SORCS3, VPS10 domain-containing receptor SorCS3 in Macaca mulatta [A0A1D5QTR1]

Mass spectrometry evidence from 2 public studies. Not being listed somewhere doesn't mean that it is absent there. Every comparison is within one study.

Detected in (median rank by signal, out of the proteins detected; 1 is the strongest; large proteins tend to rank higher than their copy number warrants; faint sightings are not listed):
  cerebrospinal fluid — #320 of 750 (1 study)
  superior temporal gyrus — #3600 of 6000 (1 study)
  frontal pole — #3800 of 6000 (1 study)
  supramarginal gyrus — #4200 of 6200 (1 study)